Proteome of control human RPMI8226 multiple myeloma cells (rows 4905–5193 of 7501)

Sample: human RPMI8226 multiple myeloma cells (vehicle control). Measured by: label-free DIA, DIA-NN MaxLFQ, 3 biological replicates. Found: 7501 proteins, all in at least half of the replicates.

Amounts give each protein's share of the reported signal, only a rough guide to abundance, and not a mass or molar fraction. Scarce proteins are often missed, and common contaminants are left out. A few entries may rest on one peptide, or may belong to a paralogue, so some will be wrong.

gene	protein id	protein	share (ppm)
GLRX2	Q9NS18	Glutaredoxin-2, mitochondrial	11
PCGF1	Q9BSM1	Polycomb group RING finger protein 1	11
ABR	Q12979	Active breakpoint cluster region-related protein	11
CCNB2	O95067	G2/mitotic-specific cyclin-B2	11
PIK3CG	P48736	Phosphatidylinositol 4,5-bisphosphate 3-kinase catalytic subunit gamma isoform	11
PIK3AP1	Q6ZUJ8	Phosphoinositide 3-kinase adapter protein 1	11
KNSTRN	Q9Y448	Small kinetochore-associated protein	11
SEC22A	Q96IW7	Vesicle-trafficking protein SEC22a	11
REV1	Q9UBZ9	DNA repair protein REV1	11
ANKH	Q9HCJ1	Mineralization regulator ANKH	11
SMG7	Q92540	Nonsense-mediated mRNA decay factor SMG7	11
SLC39A10	Q9ULF5	Zinc transporter ZIP10	11
BLOC1S4	Q9NUP1	Biogenesis of lysosome-related organelles complex 1 subunit 4	11
GTF2H4	Q92759	General transcription factor IIH subunit 4	11
ING2	Q9H160	Inhibitor of growth protein 2	11
SLC35F2	Q8IXU6	Solute carrier family 35 member F2	11
SLC6A9	P48067	Sodium- and chloride-dependent glycine transporter 1	11
TSSC4	Q9Y5U2	U5 small nuclear ribonucleoprotein TSSC4	11
ARSA	P15289	Arylsulfatase A	11
RIOK2	Q9BVS4	Serine/threonine-protein kinase RIO2	11
DNAJB4	Q9UDY4	DnaJ homolog subfamily B member 4	11
DTNBP1	Q96EV8	Dysbindin	11
ACTR8	Q9H981	Actin-related protein 8	11
PRORP	O15091	Mitochondrial ribonuclease P catalytic subunit	11
SLC39A8	Q9C0K1	Metal cation symporter ZIP8	11
SPOUT1	Q5T280	28S rRNA (uridine-N(3))-methyltransferase	11
TBC1D30	Q9Y2I9	TBC1 domain family member 30	11
PUS3	Q9BZE2	tRNA pseudouridine(38/39) synthase	11
PPP1R11	O60927	E3 ubiquitin-protein ligase PPP1R11	11
HTT	P42858	Huntingtin	11
ZNF787	Q6DD87	Zinc finger protein 787	11
EMSY	Q7Z589	BRCA2-interacting transcriptional repressor EMSY	11
NPL	Q9BXD5	N-acetylneuraminate lyase	11
LDAF1	Q96B96	Lipid droplet assembly factor 1	11
ZNF512B	Q96KM6	Zinc finger protein 512B	11
TMPPE	Q6ZT21	Transmembrane protein with metallophosphoesterase domain	11
PKMYT1	Q99640	Membrane-associated tyrosine- and threonine-specific cdc2-inhibitory kinase	11
LPCAT4	Q643R3	Lysophospholipid acyltransferase LPCAT4	11
TENT4B	Q8NDF8	Terminal nucleotidyltransferase 4B	11
ZNF24	P17028	Zinc finger protein 24	11
DOCK8	Q8NF50	Dedicator of cytokinesis protein 8	11
TAOK1	Q7L7X3	Serine/threonine-protein kinase TAO1	11
QRSL1	Q9H0R6	Glutamyl-tRNA(Gln) amidotransferase subunit A, mitochondrial	11
FOXK2	Q01167	Forkhead box protein K2	11
MAGI1	Q96QZ7	Membrane-associated guanylate kinase, WW and PDZ domain-containing protein 1	11
FEM1A	Q9BSK4	Protein fem-1 homolog A	11
CCNE2	O96020	G1/S-specific cyclin-E2	11
ACBD7	Q8N6N7	Acyl-CoA-binding domain-containing protein 7	11
HECTD3	Q5T447	E3 ubiquitin-protein ligase HECTD3	11
SLC25A25	Q6KCM7	Mitochondrial adenyl nucleotide antiporter SLC25A25	11
SLCO3A1	Q9UIG8	Solute carrier organic anion transporter family member 3A1	11
MORF4L2	Q15014	Mortality factor 4-like protein 2	11
LDLRAP1	Q5SW96	Low density lipoprotein receptor adapter protein 1	11
TRNAU1AP	Q9NX07	tRNA selenocysteine 1-associated protein 1	11
PIP4P1	Q86T03	Type 1 phosphatidylinositol 4,5-bisphosphate 4-phosphatase	11
ATP8B2	P98198	Phospholipid-transporting ATPase ID	11
ABCC4	O15439	ATP-binding cassette sub-family C member 4	11
SMIM20	Q8N5G0	Small integral membrane protein 20	11
ZNF611	Q8N823	Zinc finger protein 611	11
DEPDC5	O75140	GATOR1 complex protein DEPDC5	11
CWC25	Q9NXE8	Pre-mRNA-splicing factor CWC25 homolog	11
ARHGAP18	Q8N392	Rho GTPase-activating protein 18	11
ANKRD12	Q6UB98	Ankyrin repeat domain-containing protein 12	11
PPT1	P50897	Palmitoyl-protein thioesterase 1	11
SPATS2L	Q9NUQ6	SPATS2-like protein	11
UBE2E1	P51965	Ubiquitin-conjugating enzyme E2 E1	11
UVRAG	Q9P2Y5	UV radiation resistance-associated gene protein	11
MID1IP1	Q9NPA3	Mid1-interacting protein 1	11
UBE2F	Q969M7	NEDD8-conjugating enzyme UBE2F	11
WASH3P/WASH2P	C4AMC7	Putative WAS protein family homolog 3	11
FNTB	P49356	Protein farnesyltransferase subunit beta	11
PIK3CD	O00329	Phosphatidylinositol 4,5-bisphosphate 3-kinase catalytic subunit delta isoform	11
CHEK1	O14757	Serine/threonine-protein kinase Chk1	11
NUSAP1	Q9BXS6	Nucleolar and spindle-associated protein 1	11
BRMS1	Q9HCU9	Breast cancer metastasis-suppressor 1	11
TNFAIP3	P21580	Tumor necrosis factor alpha-induced protein 3	11
MLF2	Q15773	Myeloid leukemia factor 2	11
MED15	Q96RN5	Mediator of RNA polymerase II transcription subunit 15	11
MTMR14	Q8NCE2	Phosphatidylinositol-3,5-bisphosphate 3-phosphatase MTMR14	11
ITPRID2	P28290	Protein ITPRID2	11
TARS3	A2RTX5	Threonine--tRNA ligase 2, cytoplasmic	11
FKBP14	Q9NWM8	Peptidyl-prolyl cis-trans isomerase FKBP14	11
CD40	P25942	Tumor necrosis factor receptor superfamily member 5	11
MGA	Q8IWI9	MAX gene-associated protein	11
TAF6L	Q9Y6J9	TAF6-like RNA polymerase II p300/CBP-associated factor-associated factor 65 kDa subunit 6L	11
COL15A1	P39059	Collagen alpha-1(XV) chain	11
AKT1	P31749	RAC-alpha serine/threonine-protein kinase	11
TACC3	Q9Y6A5	Transforming acidic coiled-coil-containing protein 3	11
SLC35E1	Q96K37	Solute carrier family 35 member E1	11
IPO13	O94829	Importin-13	11
CLCN7	P51798	H(+)/Cl(-) exchange transporter 7	11
TRMT2A	Q8IZ69	tRNA (uracil-5-)-methyltransferase homolog A	11
ARID1B	Q8NFD5	AT-rich interactive domain-containing protein 1B	11
SUPT7L	O94864	STAGA complex 65 subunit gamma	11
COG3	Q96JB2	Conserved oligomeric Golgi complex subunit 3	11
TXNL4B	Q9NX01	Thioredoxin-like protein 4B	11
MAPKAPK5	Q8IW41	MAP kinase-activated protein kinase 5	11
GPRIN3	Q6ZVF9	G protein-regulated inducer of neurite outgrowth 3	11
CENPI	Q92674	Centromere protein I	11
R3HDM4	Q96D70	R3H domain-containing protein 4	11
CBX4	O00257	E3 SUMO-protein ligase CBX4	11
LYRM2	Q9NU23	LYR motif-containing protein 2	11
PEX5	P50542	Peroxisomal targeting signal 1 receptor	11
RC3H1	Q5TC82	Roquin-1	11
LNPK	Q9C0E8	Endoplasmic reticulum junction formation protein lunapark	11
VPS41	P49754	Vacuolar protein sorting-associated protein 41 homolog	11
GTSE1	Q9NYZ3	G2 and S phase-expressed protein 1	10
ALKBH7	Q9BT30	Alpha-ketoglutarate-dependent dioxygenase alkB homolog 7, mitochondrial	10
KDM8	Q8N371	Bifunctional peptidase and arginyl-hydroxylase JMJD5	10
TBC1D1	Q86TI0	TBC1 domain family member 1	10
CBLB	Q13191	E3 ubiquitin-protein ligase CBL-B	10
CAMLG	P49069	Guided entry of tail-anchored proteins factor CAMLG	10
RWDD2B	P57060	RWD domain-containing protein 2B	10
ATAD2	Q6PL18	ATPase family AAA domain-containing protein 2	10
GATB	O75879	Glutamyl-tRNA(Gln) amidotransferase subunit B, mitochondrial	10
TMEM68	Q96MH6	DGAT1/2-independent enzyme synthesizing storage lipids	10
PPIL2	Q13356	RING-type E3 ubiquitin-protein ligase PPIL2	10
PTPRJ	Q12913	Receptor-type tyrosine-protein phosphatase eta	10
MEST	Q5EB52	Mesoderm-specific transcript homolog protein	10
DGKE	P52429	Diacylglycerol kinase epsilon	10
NSD3	Q9BZ95	Histone-lysine N-methyltransferase NSD3	10
NCOR1	O75376	Nuclear receptor corepressor 1	10
POLR2K	P53803	DNA-directed RNA polymerases I, II, and III subunit RPABC4	10
TXNDC11	Q6PKC3	Thioredoxin domain-containing protein 11	10
CHMP2B	Q9UQN3	Charged multivesicular body protein 2b	10
BRCA1	P38398	Breast cancer type 1 susceptibility protein	10
MND1	Q9BWT6	Meiotic nuclear division protein 1 homolog	10
FGD4	Q96M96	FYVE, RhoGEF and PH domain-containing protein 4	10
RESF1	Q9HCM1	Retroelement silencing factor 1	10
GPN3	Q9UHW5	GPN-loop GTPase 3	10
NAA30	Q147X3	N-alpha-acetyltransferase 30	10
BRD1	O95696	Bromodomain-containing protein 1	10
PNISR	Q8TF01	Arginine/serine-rich protein PNISR	10
SAC3D1	A6NKF1	SAC3 domain-containing protein 1	10
EPB41L1	Q9H4G0	Band 4.1-like protein 1	10
CCDC25	Q86WR0	Coiled-coil domain-containing protein 25	10
INO80	Q9ULG1	Chromatin-remodeling ATPase INO80	10
ARRB2	P32121	Beta-arrestin-2	10
MAFG	O15525	Transcription factor MafG	10
PRPF18	Q99633	Pre-mRNA-splicing factor 18	10
PIAS1	O75925	E3 SUMO-protein ligase PIAS1	10
THTPA	Q9BU02	Thiamine-triphosphatase	10
VPS8	Q8N3P4	Vacuolar protein sorting-associated protein 8 homolog	10
ICOSLG	O75144	ICOS ligand	10
SPAG1	Q07617	Sperm-associated antigen 1	10
SNX8	Q9Y5X2	Sorting nexin-8	10
TMED8	Q6PL24	Protein TMED8	10
OVCA2	Q8WZ82	Esterase OVCA2	10
IVNS1ABP	Q9Y6Y0	Influenza virus NS1A-binding protein	10
CD8B	P10966	T-cell surface glycoprotein CD8 beta chain	10
DNAJC30	Q96LL9	DnaJ homolog subfamily C member 30, mitochondrial	10
MED30	Q96HR3	Mediator of RNA polymerase II transcription subunit 30	10
GPATCH1	Q9BRR8	G patch domain-containing protein 1	10
RMI2	Q96E14	RecQ-mediated genome instability protein 2	10
ZNF830	Q96NB3	Zinc finger protein 830	10
IGSF8	Q969P0	Immunoglobulin superfamily member 8	10
LLGL1	Q15334	Lethal(2) giant larvae protein homolog 1	10
SETD9	Q8NE22	SET domain-containing protein 9	10
NHEJ1	Q9H9Q4	Non-homologous end-joining factor 1	10
SMG9	Q9H0W8	Nonsense-mediated mRNA decay factor SMG9	10
FBXO45	P0C2W1	F-box/SPRY domain-containing protein 1	10
TMEM106B	Q9NUM4	Transmembrane protein 106B	10
HPF1	Q9NWY4	Histone PARylation factor 1	10
CRTC2	Q53ET0	CREB-regulated transcription coactivator 2	10
MYO5B	Q9ULV0	Unconventional myosin-Vb	10
SKA1	Q96BD8	SKA complex subunit 1	10
ELP4	Q96EB1	Elongator complex protein 4	10
RUNX1	Q01196	Runt-related transcription factor 1	10
ARHGAP35	Q9NRY4	Rho GTPase-activating protein 35	10
C1orf122	Q6ZSJ8	Uncharacterized protein C1orf122	10
NAGPA	Q9UK23	N-acetylglucosamine-1-phosphodiester alpha-N-acetylglucosaminidase	10
RNASEH1	O60930	Ribonuclease H1	10
ZNF644	Q9H582	Zinc finger protein 644	10
CLCN3	P51790	H(+)/Cl(-) exchange transporter 3	10
SNAP29	O95721	Synaptosomal-associated protein 29	10
TAF1	P21675	Transcription initiation factor TFIID subunit 1	10
TNFRSF18	Q9Y5U5	Tumor necrosis factor receptor superfamily member 18	10
MTHFR	P42898	Methylenetetrahydrofolate reductase (NADPH)	10
RGS10	O43665	Regulator of G-protein signaling 10	10
COQ3	Q9NZJ6	Ubiquinone biosynthesis O-methyltransferase, mitochondrial	10
ATG13	O75143	Autophagy-related protein 13	10
PCIF1	Q9H4Z3	mRNA (2'-O-methyladenosine-N(6)-)-methyltransferase	10
SLC38A7	Q9NVC3	Sodium-coupled neutral amino acid transporter 7	10
CCDC90B	Q9GZT6	Coiled-coil domain-containing protein 90B, mitochondrial	10
SH2D2A	Q9NP31	SH2 domain-containing protein 2A	10
SCRN3	Q0VDG4	Secernin-3	10
MIDEAS	Q6PJG2	Mitotic deacetylase-associated SANT domain protein	10
RAD51	Q06609	DNA repair protein RAD51 homolog 1	10
GPAT3	Q53EU6	Glycerol-3-phosphate acyltransferase 3	10
USP33	Q8TEY7	Ubiquitin carboxyl-terminal hydrolase 33	10
SERPINB9	P50453	Serpin B9	10
SLC25A23	Q9BV35	Mitochondrial adenyl nucleotide antiporter SLC25A23	10
NIPA1	Q7RTP0	Magnesium transporter NIPA1	10
YTHDF1	Q9BYJ9	YTH domain-containing family protein 1	9.9
GSN	P06396	Gelsolin	9.9
SZT2	Q5T011	KICSTOR complex protein SZT2	9.9
SCD5	Q86SK9	Stearoyl-CoA desaturase 5	9.9
KIF15	Q9NS87	Kinesin-like protein KIF15	9.9
PAN2	Q504Q3	PAN2-PAN3 deadenylation complex catalytic subunit PAN2	9.9
SEPHS2	Q99611	Selenide, water dikinase 2	9.9
TRAPPC8	Q9Y2L5	Trafficking protein particle complex subunit 8	9.9
STX11	O75558	Syntaxin-11	9.9
HLA-DMB	P28068	HLA class II histocompatibility antigen, DM beta chain	9.9
CCM2	Q9BSQ5	Cerebral cavernous malformations 2 protein	9.9
PPCDC	Q96CD2	Phosphopantothenoylcysteine decarboxylase	9.9
TIMELESS	Q9UNS1	Protein timeless homolog	9.9
DCP2	Q8IU60	m7GpppN-mRNA hydrolase	9.9
LDHD	Q86WU2	Probable D-lactate dehydrogenase, mitochondrial	9.9
RNF14	Q9UBS8	E3 ubiquitin-protein ligase RNF14	9.8
ACOX3	O15254	Peroxisomal acyl-coenzyme A oxidase 3	9.8
DUS1L	Q6P1R4	tRNA-dihydrouridine(16/17) synthase [NAD(P)(+)]-like	9.8
CCDC18	Q5T9S5	Coiled-coil domain-containing protein 18	9.8
HEXD	Q8WVB3	Hexosaminidase D	9.8
ALDH3B1	P43353	Aldehyde dehydrogenase family 3 member B1	9.8
BRAT1	Q6PJG6	Integrator complex assembly factor BRAT1	9.8
SIAE	Q9HAT2	Sialate O-acetylesterase	9.8
PYROXD1	Q8WU10	Pyridine nucleotide-disulfide oxidoreductase domain-containing protein 1	9.8
CLDND1	Q9NY35	Claudin domain-containing protein 1	9.8
MAP1LC3B2/MAP1LC3B	A6NCE7	Microtubule-associated protein 1 light chain 3 beta 2	9.8
SLC35F6	Q8N357	Solute carrier family 35 member F6	9.8
KCTD5	Q9NXV2	BTB/POZ domain-containing protein KCTD5	9.8
ESS2	Q96DF8	Splicing factor ESS-2 homolog	9.8
FAM118B	Q9BPY3	Protein FAM118B	9.8
NME6	O75414	Nucleoside diphosphate kinase 6	9.8
ULK3	Q6PHR2	Serine/threonine-protein kinase ULK3	9.8
SETD2	Q9BYW2	Histone-lysine N-methyltransferase SETD2	9.7
SLC39A1	Q9NY26	Zinc transporter ZIP1	9.7
RPS6KA5	O75582	Ribosomal protein S6 kinase alpha-5	9.7
OCRL	Q01968	Inositol polyphosphate 5-phosphatase OCRL	9.7
DENND10P1/DENND10	Q6NSW5	Putative DENN domain-containing protein 10 B	9.7
SPRYD7	Q5W111	SPRY domain-containing protein 7	9.7
PDSS2	Q86YH6	All trans-polyprenyl-diphosphate synthase PDSS2	9.7
MEA1	Q16626	Male-enhanced antigen 1	9.7
SASS6	Q6UVJ0	Spindle assembly abnormal protein 6 homolog	9.7
TBC1D4	O60343	TBC1 domain family member 4	9.7
MUS81	Q96NY9	Structure-specific endonuclease subunit MUS81	9.7
RAB4A	P20338	Ras-related protein Rab-4A	9.7
PARP16	Q8N5Y8	Protein mono-ADP-ribosyltransferase PARP16	9.7
RBIS	Q8N0T1	Ribosomal biogenesis factor	9.7
PFKFB4	Q16877	6-phosphofructo-2-kinase/fructose-2,6-bisphosphatase 4	9.7
BCKDK	O14874	Branched-chain alpha-ketoacid dehydrogenase kinase	9.7
MOCS3	O95396	Adenylyltransferase and sulfurtransferase MOCS3	9.7
ISL2	Q96A47	Insulin gene enhancer protein ISL-2	9.7
DERL2	Q9GZP9	Derlin-2	9.7
C5orf22	Q49AR2	UPF0489 protein C5orf22	9.7
CIC	Q96RK0	Protein capicua homolog	9.7
P3H1	Q32P28	Prolyl 3-hydroxylase 1	9.7
POLG2	Q9UHN1	DNA polymerase subunit gamma-2	9.7
AMFR	Q9UKV5	E3 ubiquitin-protein ligase AMFR	9.7
MTF2	Q9Y483	Metal-response element-binding transcription factor 2	9.7
LIN52	Q52LA3	Protein lin-52 homolog	9.6
LRCH1	Q9Y2L9	Leucine-rich repeat and calponin homology domain-containing protein 1	9.6
BRPF1	P55201	Peregrin	9.6
IMPA2	O14732	Inositol monophosphatase 2	9.6
NT5C3B	Q969T7	7-methylguanosine phosphate-specific 5'-nucleotidase	9.6
PTGR3	Q8N4Q0	Prostaglandin reductase 3	9.6
MAB21L4	Q08AI8	Protein mab-21-like 4	9.6
PCP4	P48539	Calmodulin regulator protein PCP4	9.6
SPECC1	Q5M775	Cytospin-B	9.6
CENPU	Q71F23	Centromere protein U	9.6
NDE1	Q9NXR1	Nuclear distribution protein nudE homolog 1	9.6
PLEKHF1	Q96S99	Pleckstrin homology domain-containing family F member 1	9.6
BEND3	Q5T5X7	BEN domain-containing protein 3	9.6
ITSN1	Q15811	Intersectin-1	9.6
CHD7	Q9P2D1	Chromodomain-helicase-DNA-binding protein 7	9.6
LAPTM5	Q13571	Lysosomal-associated transmembrane protein 5	9.6
SLC38A9	Q8NBW4	Neutral amino acid transporter 9	9.5
PCCB	P05166	Propionyl-CoA carboxylase beta chain, mitochondrial	9.5
TTN	Q8WZ42	Titin	9.5
CAMKK2	Q96RR4	Calcium/calmodulin-dependent protein kinase kinase 2	9.5
MACO1	Q8N5G2	Macoilin	9.5
ING1	Q9UK53	Inhibitor of growth protein 1	9.5
CAAP1	Q9H8G2	Caspase activity and apoptosis inhibitor 1	9.5
TOM1L1	O75674	TOM1-like protein 1	9.5
RPS29	P62273	Small ribosomal subunit protein uS14	9.5
BTN3A2	P78410	Butyrophilin subfamily 3 member A2	9.5
RNPC3	Q96LT9	RNA-binding region-containing protein 3	9.5
LRIF1	Q5T3J3	Ligand-dependent nuclear receptor-interacting factor 1	9.5
SLC7A6	Q92536	Y+L amino acid transporter 2	9.5
MTFR2	Q6P444	Mitochondrial fission regulator 2	9.5
KCT2	Q8NC54	Keratinocyte-associated transmembrane protein 2	9.5
SLC2A5	P22732	Solute carrier family 2, facilitated glucose transporter member 5	9.5
JAM3	Q9BX67	Junctional adhesion molecule C	9.5
RBM45	Q8IUH3	RNA-binding protein 45	9.5
ANO6	Q4KMQ2	Anoctamin-6	9.5
SLC9A6	Q92581	Sodium/hydrogen exchanger 6	9.4
USP16	Q9Y5T5	Ubiquitin carboxyl-terminal hydrolase 16	9.4
CACUL1	Q86Y37	CDK2-associated and cullin domain-containing protein 1	9.4
MASTL	Q96GX5	Serine/threonine-protein kinase greatwall	9.4